== Cinnamyl alcohol dehydrogenase 8 (CAD8), Arabidopsis thaliana ==

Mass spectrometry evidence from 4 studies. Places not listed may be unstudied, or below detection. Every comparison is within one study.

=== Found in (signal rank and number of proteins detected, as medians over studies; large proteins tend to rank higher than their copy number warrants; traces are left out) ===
  whole plant: rank 3000 of 4300 (1 study)

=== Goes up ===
  gnat7 knockout vs wild type, in rosette leaves of 7-week-old Arabidopsis thaliana Col-0 plants grown in short days: 2.6-fold (n=4)
  snap33-1 mutant vs wild type, in 12-day-old Arabidopsis thaliana seedlings: 2.2-fold (n=3)
  carbon starvation vs control with carbon, in Arabidopsis thaliana Col-0 plants: quantified only in carbon starvation (n=4)
  carbon starvation vs control with carbon, in atg5 knockout, in Arabidopsis thaliana plants: quantified only in atg5 carbon starvation (n=4)
  nitrogen starvation vs control with nitrogen, in atg5 knockout, in Arabidopsis thaliana plants: quantified only in atg5 N starvation (n=4)
  carbon starvation vs control with carbon, in atg7 knockout, in Arabidopsis thaliana plants: quantified only in atg7 carbon starvation (n=4); this study has 3 more such comparisons